Dehydroalanine

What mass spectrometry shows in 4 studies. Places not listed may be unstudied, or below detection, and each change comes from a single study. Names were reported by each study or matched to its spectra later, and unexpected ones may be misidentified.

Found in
- skeletal muscle (Mus musculus)	2 studies
- gastrocnemius muscle (Mus musculus)	1 study
- heart (Mus musculus)	1 study
- heart left ventricle (Mus musculus)	1 study
- liver (Mus musculus)	1 study
- liver (Sus scrofa)	1 study